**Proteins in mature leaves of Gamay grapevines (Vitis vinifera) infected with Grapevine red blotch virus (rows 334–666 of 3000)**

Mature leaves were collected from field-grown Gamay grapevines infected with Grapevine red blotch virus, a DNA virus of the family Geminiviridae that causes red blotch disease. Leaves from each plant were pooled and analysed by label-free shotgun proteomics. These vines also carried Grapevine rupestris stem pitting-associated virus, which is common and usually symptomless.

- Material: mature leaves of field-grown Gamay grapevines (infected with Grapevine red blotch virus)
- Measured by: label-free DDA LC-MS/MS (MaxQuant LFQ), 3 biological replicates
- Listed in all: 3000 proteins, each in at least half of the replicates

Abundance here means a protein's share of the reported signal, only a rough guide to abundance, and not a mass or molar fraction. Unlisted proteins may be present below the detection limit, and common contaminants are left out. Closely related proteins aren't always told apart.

VIT_09s0002g02560 (60S ribosomal protein L28-2): 0.027%; VIT_07s0031g02750 (CBS domain-containing protein CBSCBSPB3): 0.027%; VIT_18s0001g01490 (Uncharacterized protein): 0.027%; VIT_10s0003g00890 (Mg-protoporphyrin IX chelatase): 0.027%; VIT_10s0116g01650 (adenylyl-sulfate reductase (glutathione)): 0.027%; VIT_15s0024g00390 (Large ribosomal subunit protein uL3c): 0.027%; VIT_17s0000g04270 (PPIase cyclophilin-type domain-containing protein): 0.027%; VIT_15s0046g01470 (Cyanobacterial aminoacyl-tRNA synthetase CAAD domain-containing protein): 0.026%; VIT_08s0007g04170 (Pyruvate kinase): 0.026%; VIT_09s0002g00980 (Proteasome subunit alpha type): 0.026%; VIT_01s0026g01640 (Band 7 domain-containing protein): 0.026%; VITISV_012143 (Aminopeptidase): 0.026%; VIT_08s0007g08540 (magnesium chelatase): 0.025%; VITISV_030551 (NADP-dependent oxidoreductase domain-containing protein): 0.025%; VIT_17s0000g10280 (Nucleoside diphosphate kinase): 0.025%; CHI2/CHI1 (Chalcone--flavanone isomerase 2): 0.025%; VIT_13s0064g00970 (ATP synthase subunit O, mitochondrial): 0.025%; VIT_00s0179g00300 (MPBQ/MBSQ family SAM-binding methyltransferase profile domain-containing protein): 0.025%; CSD1 (Superoxide dismutase): 0.025%; VIT_18s0001g09990 (Uncharacterized protein): 0.025%; VIT_18s0001g14010 (sulfate adenylyltransferase): 0.025%; VIT_05s0077g00410 (Stress-response A/B barrel domain-containing protein): 0.025%; VIT_09s0002g01620 (Uncharacterized protein): 0.025%.
VIT_04s0079g00530 (Isocitrate dehydrogenase): 0.025%; VIT_15s0048g02500 (Protein curvature thylakoid 1B, chloroplastic): 0.024%; VIT_08s0040g01700 (Isocitrate dehydrogenase): 0.024%; VIT_08s0007g06390 (enoyl-[acyl-carrier-protein] reductase (NADH)): 0.024%; VIT_06s0009g02790 (dihydropyrimidinase): 0.024%; VIT_09s0002g05200 (D-glycerate 3-kinase, chloroplastic): 0.024%; VIT_02s0025g00340 (monodehydroascorbate reductase (NADH)): 0.024%; CCD1 (9,10[9,10]carotenoid cleavage dioxygenase): 0.024%; VIT_19s0014g01640 (Malate dehydrogenase): 0.024%; VIT_15s0046g03670 (Malic enzyme): 0.024%; VIT_17s0000g08390 (1-deoxy-D-xylulose-5-phosphate reductoisomerase): 0.024%; VIT_12s0028g02180 (phosphoenolpyruvate carboxylase): 0.023%; VIT_06s0004g06140 (Large ribosomal subunit protein uL4c): 0.023%; VIT_12s0028g03130 (26S proteasome non-ATPase regulatory subunit 2 homolog): 0.023%; VIT_13s0019g02090 (Thylakoid lumenal 15 kDa protein 1, chloroplastic): 0.023%; VIT_00s0759g00010 (Porphobilinogen deaminase, chloroplastic): 0.023%; VIT_07s0005g00880 (fumarate hydratase): 0.023%; VIT_17s0000g04680 (Peptidase S49 domain-containing protein): 0.023%; VIT_07s0104g00420 (Dienelactone hydrolase domain-containing protein): 0.023%; VITISV_038784 (Photosystem I reaction center subunit psaK, chloroplastic): 0.022%; VIT_01s0011g04490 (ATP synthase subunit beta): 0.022%; VITISV_005691 (Prohibitin): 0.022%; VIT_01s0011g00730 (Alpha-1,4 glucan phosphorylase): 0.022%.
VIT_08s0040g01870 (60S ribosomal protein L12): 0.022%; VITISV_003812 (60S acidic ribosomal protein P0): 0.022%; VIT_12s0028g03380 (ADP/ATP translocase): 0.022%; VIT_01s0026g00990 (Pyruvate dehydrogenase E1 component subunit alpha): 0.022%; VITISV_006765 (Uncharacterized protein): 0.021%; VIT_19s0027g00500 (Obg-like ATPase 1): 0.021%; VIT_10s0003g01520 (60S ribosomal protein L11): 0.021%; VIT_16s0050g00490 (Tripeptidyl-peptidase 2): 0.021%; VIT_06s0004g01910 (Uncharacterized protein): 0.021%; VIT_13s0019g03860 (ATP synthase subunit d, mitochondrial): 0.021%; VIT_11s0065g00320 (Proteasome subunit beta type): 0.021%; VIT_05s0029g00240 (Selenium-binding protein 1): 0.021%; VIT_11s0016g01340 (Stress-response A/B barrel domain-containing protein): 0.021%; VIT_00s0415g00030 (Heat shock 70 kDa protein, mitochondrial): 0.021%; VIT_02s0025g00900 (6-phosphogluconate dehydrogenase, decarboxylating): 0.02%; VIT_07s0005g02610 (Protein translocase subunit SecA): 0.02%; VIT_03s0180g00130 (D-3-phosphoglycerate dehydrogenase): 0.02%; VIT_19s0027g00130 (Translation initiation factor IF-2, chloroplastic): 0.02%; VIT_11s0016g02350 (Methyltransferase type 11 domain-containing protein): 0.02%; VIT_13s0074g00770 (HMA domain-containing protein): 0.02%; VIT_13s0067g03210 (ABC1 atypical kinase-like domain-containing protein): 0.02%; VIT_10s0003g03090 (NAD(P)-binding domain-containing protein): 0.02%; VIT_00s0199g00170 (cysteine desulfurase): 0.02%.
VIT_17s0000g02750 (Uncharacterized protein): 0.02%; VIT_13s0084g00110 (ABC transporter domain-containing protein): 0.02%; VITISV_029502 (proline--tRNA ligase): 0.02%; VIT_06s0061g01340 (2-carboxy-D-arabinitol-1-phosphatase): 0.02%; VIT_07s0005g03640 (Dolichyl-diphosphooligosaccharide--protein glycosyltransferase subunit 2): 0.02%; VIT_14s0108g00870 (malate dehydrogenase): 0.02%; VIT_19s0014g02840 (3-deoxy-manno-octulosonate cytidylyltransferase): 0.02%; VITISV_027797 (Lactoylglutathione lyase): 0.019%; VITISV_026771 (Uncharacterized protein): 0.019%; VIT_12s0035g01780 (NADPH-dependent pterin aldehyde reductase): 0.019%; VIT_01s0011g01460 (MGS-like domain-containing protein): 0.019%; VIT_17s0053g00120 (Succinate--CoA ligase): 0.019%; VIT_00s0204g00220 (ATP-dependent Clp protease proteolytic subunit): 0.019%; VIT_18s0001g12850 (50S ribosomal protein L31): 0.019%; VIT_05s0077g00690 (Galactokinase): 0.019%; VIT_12s0057g01530 (Transmembrane 9 superfamily member): 0.019%; VIT_06s0009g02020 (Tubulin beta chain): 0.019%; VIT_10s0116g01480 (dihydrolipoyllysine-residue succinyltransferase): 0.019%; VIT_18s0001g06330 (14-3-3-like protein): 0.019%; VIT_08s0058g01310 (Elongation factor P): 0.018%; VIT_17s0000g04690 (DNA-directed RNA polymerase): 0.018%; VIT_15s0046g02300 (Cysteine synthase): 0.018%; VIT_01s0026g01630 (2-oxoadipate dioxygenase/decarboxylase): 0.018%.
VIT_15s0021g00500 (Malic enzyme): 0.018%; CCD4a (Carotenoid cleavage dioxygenase 4a): 0.018%; VIT_18s0001g12000 (Geranylgeranyl pyrophosphate synthase, chloroplastic): 0.018%; VIT_08s0007g03160 (signal-recognition-particle GTPase): 0.018%; VIT_01s0011g02280 (Alanine--tRNA ligase): 0.018%; VIT_19s0177g00340 (Protein LHCP TRANSLOCATION DEFECT): 0.018%; VIT_15s0048g02980 (Uncharacterized protein): 0.018%; VIT_02s0025g03600 (Glutathione peroxidase): 0.018%; VIT_18s0001g15360 (PsbP C-terminal domain-containing protein): 0.018%; PIP1 (Putative aquaporin): 0.018%; VIT_08s0007g08290 (Tr-type G domain-containing protein): 0.017%; VIT_03s0038g03250 (NmrA-like domain-containing protein): 0.017%; VIT_00s0551g00010 (3-isopropylmalate dehydratase): 0.017%; VIT_17s0000g05850 (ABC transporter domain-containing protein): 0.017%; VIT_05s0020g01170 (TCTP domain-containing protein): 0.017%; VIT_18s0001g12290 (Outer envelope pore protein 24, chloroplastic): 0.017%; clpP (ATP-dependent Clp protease proteolytic subunit): 0.017%; VIT_01s0150g00200 (Peptidylprolyl isomerase): 0.017%; VIT_10s0042g00070 (Proteasome subunit alpha type): 0.017%; rps3 (Small ribosomal subunit protein uS3c): 0.017%; VITISV_044041 (coproporphyrinogen oxidase): 0.017%; VIT_06s0004g02330 (assimilatory sulfite reductase (ferredoxin)): 0.017%; VIT_03s0091g00700 (ATP-dependent Clp protease proteolytic subunit): 0.017%.
CYN (Cyanate hydratase): 0.017%; VIT_01s0127g00720 (Carbonic anhydrase): 0.017%; VIT_13s0019g04480 (Adenosine kinase): 0.016%; VIT_12s0028g03780 (Riboflavin synthase): 0.016%; VIT_11s0149g00040 (adenylate kinase): 0.016%; VIT_12s0059g02250 (Large ribosomal subunit protein uL6c): 0.016%; VIT_17s0000g05540 (Plasma membrane ATPase): 0.016%; VIT_05s0029g00310 (Serine hydroxymethyltransferase): 0.016%; VIT_14s0006g01410 (fructokinase): 0.016%; VIT_00s0324g00040 (Chaperone protein dnaJ A6, chloroplastic): 0.016%; VIT_07s0151g01000 (Uncharacterized protein): 0.016%; VIT_00s0199g00150 (Cyanobacterial aminoacyl-tRNA synthetase CAAD domain-containing protein): 0.016%; VITISV_042205 (Water stress and hypersensitive response domain-containing protein): 0.016%; F3H (Naringenin,2-oxoglutarate 3-dioxygenase): 0.016%; VIT_08s0007g07460 (CCT-theta): 0.016%; VIT_13s0019g04370 (phosphoglucomutase (alpha-D-glucose-1,6-bisphosphate-dependent)): 0.016%; VIT_18s0001g02550 (Delta-aminolevulinic acid dehydratase): 0.016%; VIT_01s0011g05210 (phosphoglucomutase (alpha-D-glucose-1,6-bisphosphate-dependent)): 0.016%; VIT_01s0010g02900 (Proteasome subunit beta type): 0.016%; VIT_05s0051g00720 (acetyl-CoA C-acyltransferase): 0.016%; VIT_11s0016g03100 (3-hydroxyisobutyrate dehydrogenase-like 1, mitochondrial): 0.016%; VIT_10s0003g00300 (Sugar phosphate transporter domain-containing protein): 0.015%; VITISV_040459 (Peptidyl-prolyl cis-trans isomerase): 0.015%.
VIT_09s0002g01800 (Acetyltransferase component of pyruvate dehydrogenase complex): 0.015%; VITISV_009551 (Mitochondrial phosphate carrier protein 3, mitochondrial): 0.015%; VIT_05s0020g04590 (acylaminoacyl-peptidase): 0.015%; VIT_18s0041g01360 (Protein TIC 40, chloroplastic): 0.015%; VIT_08s0007g07350 (Uncharacterized protein): 0.015%; VIT_17s0000g09840 (Adenosylhomocysteinase): 0.015%; VIT_07s0005g00180 (AIG1-type G domain-containing protein): 0.015%; VIT_05s0077g01210 (dihydrolipoyl dehydrogenase): 0.015%; VIT_19s0090g01320 (Cell division protein FtsZ-like 1, chloroplastic): 0.015%; VITISV_026634 (Reactive Intermediate Deaminase A, chloroplastic): 0.015%; VIT_15s0021g00530 (Protein TRIGALACTOSYLDIACYLGLYCEROL 4, chloroplastic): 0.015%; VIT_08s0007g01430 (Universal stress protein PHOS32): 0.015%; VIT_13s0067g01840 (Ferritin): 0.015%; VIT_15s0046g03590 (Short-chain dehydrogenase/reductase): 0.015%; VIT_03s0088g01040 (Aminotransferase class I/classII large domain-containing protein): 0.015%; VIT_07s0104g00520 (WPP domain-containing protein): 0.015%; VIT_18s0041g01900 (Elongation factor 1-gamma): 0.015%; VIT_13s0067g03290 (Large ribosomal subunit protein uL10c): 0.015%; VIT_11s0016g04970 (NADH-cytochrome b5 reductase): 0.015%; VIT_03s0038g02300 (Proteasome subunit alpha type): 0.015%; VIT_14s0128g00750 (Xaa-Pro aminopeptidase P): 0.015%; VvGT6 (Glycosyltransferase): 0.015%; VIT_03s0063g02450 (Coatomer subunit gamma): 0.015%.
VIT_04s0008g03600 (Tocopherol cyclase, chloroplastic): 0.015%; VIT_19s0014g03330 (PPIase cyclophilin-type domain-containing protein): 0.015%; VIT_01s0150g00190 (Uncharacterized protein): 0.014%; VIT_12s0057g01200 (Acetyl-CoA acetyltransferase, cytosolic 1): 0.014%; VIT_05s0077g02020 (soluble epoxide hydrolase): 0.014%; VIT_12s0059g01060 (Fatty acid hydroperoxide lyase 1): 0.014%; VIT_12s0059g00270 (NADPH-protochlorophyllide oxidoreductase): 0.014%; VIT_09s0002g04680 (Heat shock 70 kDa protein 14): 0.014%; VIT_08s0056g01640 (Aconitase/3-isopropylmalate dehydratase large subunit alpha/beta/alpha domain-containing protein): 0.014%; VIT_14s0060g01290 (Calreticulin): 0.014%; VIT_03s0038g04040 (N-acyl-aliphatic-L-amino acid amidohydrolase): 0.014%; VITISV_007438 (Proteasome subunit alpha type): 0.014%; VIT_00s0313g00080 (Kinesin motor domain-containing protein): 0.014%; VIT_18s0001g09360 (Subtilisin-like protease SBT1.7): 0.014%; VIT_18s0001g07280 (Glucose-6-phosphate isomerase): 0.014%; VIT_08s0007g05710 (FAD-binding PCMH-type domain-containing protein): 0.014%; VIT_04s0008g05330 (RNA helicase): 0.014%; VIT_11s0016g02990 (arginine--tRNA ligase): 0.014%; VIT_03s0017g01760 (Gamma aminobutyrate transaminase 3, chloroplastic): 0.014%; rpl2-A (Large ribosomal subunit protein uL2cz/uL2cy): 0.014%; VIT_15s0021g00830 (10 kDa chaperonin 1, chloroplastic): 0.014%; VIT_09s0002g05950 (Cytochrome c domain-containing protein): 0.014%; VIT_00s0769g00010 (Peptidylprolyl isomerase): 0.014%.
VIT_08s0040g00410 (Proteasome subunit alpha type): 0.014%; VIT_14s0108g01160 (Pro-resilin): 0.014%; TIL (Temperature-induced lipocalin): 0.014%; VIT_14s0108g00580 (PDZ domain-containing protein): 0.013%; VIT_04s0008g07400 (NAD(P)-binding domain-containing protein): 0.013%; VIT_00s0301g00110 (Aspergillus nuclease S1): 0.013%; VIT_17s0000g06280 (Geranylgeranyl diphosphate reductase, chloroplastic): 0.013%; VIT_06s0004g00360 (Large ribosomal subunit protein uL4 C-terminal domain-containing protein): 0.013%; VIT_19s0014g02480 (Probable bifunctional methylthioribulose-1-phosphate dehydratase/enolase-phosphatase E1 1): 0.013%; VIT_18s0001g09890 (D-3-phosphoglycerate dehydrogenase): 0.013%; VIT_07s0191g00090 (14-3-3 domain-containing protein): 0.013%; PIP2-1 (Aquaporin): 0.013%; VIT_04s0008g03050 (acetylglutamate kinase): 0.013%; VIT_05s0094g00100 (Peptidylprolyl isomerase): 0.013%; VITISV_001355 (AAA+ ATPase domain-containing protein): 0.013%; VIT_16s0022g00670 (Beta-fructofuranosidase): 0.013%; VIT_03s0063g01110 (Probable N-acetyl-gamma-glutamyl-phosphate reductase, chloroplastic): 0.013%; VIT_14s0081g00060 (PSII 6.1 kDa protein): 0.013%; VITISV_040294 (NADP-dependent oxidoreductase domain-containing protein): 0.013%; VITISV_037833 (Carbonic anhydrase): 0.013%; VIT_05s0094g01380 (Uncharacterized protein): 0.013%; VIT_01s0011g04350 (Fructose-bisphosphate aldolase): 0.013%; VIT_06s0004g07060 (E1 ubiquitin-activating enzyme): 0.013%.
VIT_18s0001g11140 (Peptidase S9 prolyl oligopeptidase catalytic domain-containing protein): 0.013%; VIT_11s0016g00900 (aldehyde dehydrogenase (NAD(+))): 0.013%; VIT_19s0014g00160 (Chlorophyll a-b binding protein, chloroplastic): 0.013%; acsF (Uncharacterized protein): 0.013%; VIT_05s0094g01390 (Outer envelope pore protein 37, chloroplastic): 0.013%; VIT_00s0510g00010 (UspA domain-containing protein): 0.013%; VITISV_006813 (Clp R domain-containing protein): 0.013%; psaC (Photosystem I iron-sulfur center): 0.013%; VITISV_010789 (Rhodanese domain-containing protein): 0.012%; VIT_05s0124g00020 (Isocitrate lyase): 0.012%; VIT_09s0002g07500 (AB hydrolase-1 domain-containing protein): 0.012%; VIT_08s0056g01420 (polyribonucleotide nucleotidyltransferase): 0.012%; VIT_16s0022g01460 (Small ribosomal subunit protein uS10 domain-containing protein): 0.012%; VIT_08s0007g07220 (Small ribosomal subunit protein uS7 domain-containing protein): 0.012%; VIT_17s0000g07330 (RRM domain-containing protein): 0.012%; PURA (Adenylosuccinate synthetase, chloroplastic): 0.012%; VIT_05s0062g00890 (Uncharacterized protein): 0.012%; VITISV_019712 (acetate--CoA ligase): 0.012%; VIT_13s0067g00710 (Nascent polypeptide-associated complex subunit alpha-like protein): 0.012%; VIT_01s0026g01340 (Glutathione S-transferase): 0.012%; VIT_05s0020g01550 (isoleucine--tRNA ligase): 0.012%; VIT_13s0019g00320 (PsbP C-terminal domain-containing protein): 0.012%; VIT_07s0005g01460 (Probable glutamyl endopeptidase, chloroplastic): 0.012%.
VIT_03s0038g00880 (Amidophosphoribosyltransferase): 0.012%; GSVIVT00031140001 (Small ribosomal subunit protein eS1y): 0.012%; VIT_00s0375g00030 (Alpha-galactosidase): 0.012%; ZEP (Zeaxanthin epoxidase, chloroplastic): 0.012%; VIT_18s0001g02050 (Protein TolB): 0.012%; VIT_19s0140g00210 (Heme-binding protein 2): 0.012%; VIT_03s0038g03050 (F-box domain-containing protein): 0.012%; VITISV_000603 (40S ribosomal protein S7): 0.012%; VIT_13s0067g02450 (Uroporphyrinogen decarboxylase): 0.012%; VIT_16s0100g00350 (ABC transporter B family member 28): 0.012%; VIT_19s0177g00320 (Chloroplastic lipocalin): 0.012%; VIT_13s0019g04640 (PUM-HD domain-containing protein): 0.011%; L-IDH2 (Enoyl reductase (ER) domain-containing protein): 0.011%; grip58 (Nucleoside phosphorylase domain-containing protein): 0.011%; VIT_07s0005g00070 (Uncharacterized protein): 0.011%; VIT_13s0067g03470 (glutathione transferase): 0.011%; VIT_18s0041g00350 (Carboxymethylenebutenolidase homolog): 0.011%; VIT_01s0011g06630 (Eukaryotic translation initiation factor 3 subunit I): 0.011%; VIT_07s0031g01560 (Uncharacterized protein): 0.011%; VIT_07s0031g00980 (Bifunctional aspartate aminotransferase and glutamate/aspartate-prephenate aminotransferase): 0.011%; VIT_08s0007g07280 (Superoxide dismutase): 0.011%; VIT_05s0094g00870 (Large ribosomal subunit protein uL18 C-terminal eukaryotes domain-containing protein): 0.011%; VIT_08s0007g03750 (1,4-alpha-glucan branching enzyme): 0.011%.
VIT_00s0181g00180 (Chlorophyll a-b binding protein, chloroplastic): 0.011%; VIT_10s0042g00200 (Thioredoxin domain-containing protein): 0.011%; VIT_19s0085g01030 (Metacaspase-5): 0.011%; VIT_09s0002g05940 (GTP-binding nuclear protein): 0.011%; VIT_16s0098g01580 (Luminal-binding protein 5): 0.011%; VIT_16s0050g00600 (SLH domain-containing protein): 0.011%; VIT_07s0031g01740 (ATP synthase 24 kDa subunit, mitochondrial): 0.011%; VIT_14s0066g02550 (Plasma membrane ATPase): 0.011%; VIT_10s0003g05020 (Obg-like ATPase 1): 0.011%; VIT_08s0007g09010 (S-formylglutathione hydrolase): 0.011%; VIT_14s0171g00430 (Prohibitin): 0.01%; VIT_11s0037g00520 (Translation initiation factor IF-3): 0.01%; VIT_12s0057g00940 (Glucose-6-phosphate 1-dehydrogenase): 0.01%; VIT_00s0616g00020 (50S ribosomal protein L19, chloroplastic): 0.01%; VIT_12s0059g01810 (Photosystem II repair protein PSB27-H1, chloroplastic): 0.01%; VIT_14s0081g00710 (Rubisco accumulation factor 1.2, chloroplastic): 0.01%; VITISV_000975 (4-coumarate--CoA ligase): 0.01%; VIT_01s0011g04520 (BRO1 domain-containing protein): 0.01%; VIT_07s0031g02690 (demethylphylloquinone reductase): 0.01%; VIT_11s0016g04290 (3-hydroxyisobutyryl-CoA hydrolase): 0.01%; VIT_10s0003g05320 (Tubulin beta chain): 0.01%; VIT_18s0122g00830 (C2 NT-type domain-containing protein): 0.01%; VIT_09s0002g06760 (Phospholipase D): 0.01%.
VITISV_008818 (protein-disulfide reductase): 0.01%; VIT_06s0004g04460 (Membrane insertase YidC/Oxa/ALB C-terminal domain-containing protein): 0.01%; VIT_11s0103g00120 (phenylalanine--tRNA ligase): 0.01%; VIT_13s0067g00270 (60S acidic ribosomal protein P0): 0.01%; VIT_10s0116g01660 (Lactoylglutathione lyase): 0.01%; VIT_18s0122g00160 (Stromal processing peptidase, chloroplastic): 0.01%; VIT_08s0007g01980 (MPN domain-containing protein): 0.01%; VIT_00s0838g00020 (Small ribosomal subunit protein uS5 C-terminal domain-containing protein): 0.01%; VIT_07s0104g01470 (Prokaryotic-type class I peptide chain release factors domain-containing protein): 0.01%; VIT_06s0004g06130 (ThiC-associated domain-containing protein): 0.01%; VIT_15s0048g02560 (RRM domain-containing protein): 0.0099%; GV-ADH1 (Alcohol dehydrogenase): 0.0099%; VIT_16s0022g01770 (phosphopyruvate hydratase): 0.0099%; VIT_17s0000g01690 (argininosuccinate synthase): 0.0099%; VITISV_020008 (Protein CHUP1, chloroplastic): 0.0099%; VIT_06s0004g01220 (Plastid lipid-associated protein/fibrillin conserved domain-containing protein): 0.0098%; VITISV_030422 (40S ribosomal protein S28): 0.0097%; VITISV_001725 (Patatin): 0.0097%; VIT_06s0004g06870 (ERBB-3 BINDING PROTEIN 1): 0.0096%; VIT_00s0207g00250 (Synechocystis YCF37): 0.0096%; VIT_03s0038g00380 (D-ribulose kinase): 0.0096%; VIT_05s0094g00420 (peptidylprolyl isomerase): 0.0096%; VIT_10s0116g01730 (starch synthase): 0.0096%.
VIT_05s0020g01140 (Large ribosomal subunit protein uL18c): 0.0095%; VIT_16s0050g00850 (C2 domain-containing protein): 0.0095%; VIT_13s0067g03800 (Cytochrome c oxidase subunit 6b-1): 0.0095%; VIT_13s0084g00160 (Uncharacterized protein): 0.0095%; VIT_09s0002g04330 (Small ribosomal subunit protein uS17c): 0.0095%; VIT_04s0008g02320 (Coatomer subunit beta): 0.0094%; VIT_06s0004g03000 (glutaminase): 0.0094%; VIT_01s0026g00220 (aldehyde dehydrogenase (NAD(+))): 0.0094%; VIT_16s0098g00610 (SAM domain-containing protein): 0.0094%; VIT_13s0019g01090 (Triosephosphate isomerase, cytosolic): 0.0094%; VIT_07s0005g02540 (Protoporphyrinogen oxidase): 0.0094%; VIT_12s0057g00670 (Uncharacterized protein): 0.0094%; VIT_18s0001g00360 (Phosphoprotein ECPP44): 0.0093%; VIT_19s0014g00070 (all-trans-nonaprenyl-diphosphate synthase [geranylgeranyl-diphosphatespecific]): 0.0093%; VIT_12s0035g01950 (2-C-methyl-D-erythritol 4-phosphate cytidylyltransferase, chloroplastic): 0.0093%; VIT_09s0002g05600 (ABC transporter domain-containing protein): 0.0093%; VIT_03s0038g01380 (EF-hand domain-containing protein): 0.0092%; VIT_17s0000g06980 (40S ribosomal protein S19-3): 0.0092%; VIT_07s0031g01330 (alanine--glyoxylate transaminase): 0.0092%; VIT_07s0005g01330 (small monomeric GTPase): 0.0092%; VITISV_033715 (Triosephosphate isomerase, cytosolic): 0.0091%; VIT_09s0002g01460 (30S ribosomal protein S3, chloroplastic): 0.0091%; VIT_06s0009g02300 (cysteine desulfurase): 0.0091%.
VITISV_007037 (40S ribosomal protein S15a): 0.009%; VIT_13s0019g04190 (Chorismate synthase): 0.009%; VIT_04s0079g00800 (DJ-1/PfpI domain-containing protein): 0.009%; VIT_03s0180g00280 (Glycosyltransferase): 0.009%; VIT_12s0057g00020 (Protein thylakoid formation 1, chloroplastic): 0.0089%; VIT_06s0061g00730 (Aquaporin TIP1-1): 0.0089%; VIT_03s0038g00740 (Epimerase family protein SDR39U1-like, chloroplastic): 0.0089%; VIT_15s0046g03400 (Uncharacterized protein): 0.0088%; Qor (NAD(P)H dehydrogenase (quinone)): 0.0088%; VIT_04s0023g02050 (inorganic diphosphatase): 0.0088%; VIT_11s0016g05260 (DUF3119 family protein): 0.0088%.